== 3-galactosyl-N-acetylglucosaminide 4-alpha-L-fucosyltransferase FUT3 (FUT3), Homo sapiens ==

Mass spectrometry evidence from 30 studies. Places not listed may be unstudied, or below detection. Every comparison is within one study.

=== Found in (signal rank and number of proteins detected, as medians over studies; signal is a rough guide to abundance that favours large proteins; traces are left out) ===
• lens capsule	no. 200 of 680 (2 studies, 140 to 260)
• seminal plasma	no. 320 of 780 (1 study)
• semen	no. 560 of 1800 (1 study)
• bile duct	no. 1200 of 4600 (1 study)
• intestinal organoid monolayers (Homo sapiens with microbial community)	no. 1500 of 6300 (1 study)
• colon goblet cells	no. 1700 of 6800 (1 study)
• jejunal mucosa	no. 1700 of 6400 (1 study)
• jejunal enterocytes	no. 1600 of 6200 (1 study)
• jejunal enteroids	no. 2000 of 6700 (1 study)
• patient-derived tumoroids	no. 2100 of 6600 (1 study)
• pancreas	no. 2100 of 6200 (1 study)
• colon organoids	no. 2400 of 7500 (1 study)
• enteroids	no. 2300 of 6300 (1 study)
• intestinal epithelial cell monolayers	no. 2200 of 5500 (1 study)
• tear fluid	no. 1700 of 2900 (2 studies, 1600 to 1700)
• colorectal tumor	no. 3100 of 10000 (1 study)
• stratum corneum	no. 1900 of 3500 (1 study)
• rectal cancer	no. 2100 of 4000 (1 study)
• pancreatic stroma	no. 2700 of 5300 (1 study)
• anterior lens capsule	no. 2900 of 5500 (1 study)
• BT-20 cells	no. 3500 of 8100 (1 study)
• LS174T cells	no. 3100 of 6000 (1 study)
• transplanted colon organoids	no. 2900 of 4700 (1 study)
• lung	no. 4200 of 8800 (1 study)
• colon	no. 3100 of 4800 (1 study)
• LS1034 cells	no. 4100 of 7900 (1 study)
• exocrine pancreas parenchyma	no. 3900 of 5900 (1 study)
• placenta barrier model	no. 4300 of 7000 (1 study)
• LS180 cells	no. 6500 of 11000 (1 study)
• 1321N1 cells	no. 7300 of 11000 (1 study)

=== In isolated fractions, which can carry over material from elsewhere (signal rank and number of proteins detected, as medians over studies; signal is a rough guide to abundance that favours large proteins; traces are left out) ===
• LS1034 cells, culture medium	no. 430 of 5700 (1 study)
• nasal epithelial cells, mucus	no. 360 of 4000 (1 study)
• bronchial epithelial cells, mucus	no. 440 of 4000 (1 study)
• amniotic fluid, extracellular vesicles	no. 930 of 4100 (2 studies, 860 to 1000)

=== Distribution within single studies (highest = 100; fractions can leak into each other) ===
• SUM185PE cells 100, HCC2157 cells 91, HCC1937 cells 56, MDA-MB-468 cells 36, down to BT-549 cells 26

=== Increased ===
• extracellular vesicles isolated from human amniotic fluid | term vs second trimester gestation | 2.6-fold (n=6)
• microdissected parenchymal regions of pancreas from pancreatic ductal adenocarcinoma patients | neoplastic parenchyma vs histologically healthy acinar parenchyma | 5.5-fold (n=9)
• human jejunal enteroids derived from adult stem cells | basal-out suspension culture vs Matrigel culture, both in differentiation medium for 6 days | 2.3-fold (n=4)
• human SW1222 colorectal cancer cells | hypoxia vs normoxia, both at pH 7.4 | 3-fold (n=3)
• human SW1222 colorectal cancer cells | hypoxia vs normoxia, both at pH 6.4 | 2.5-fold (n=3)

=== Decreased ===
• early-stage non-small cell lung cancer tumours | large cell carcinoma vs adenocarcinoma | 1.4-fold (n=22)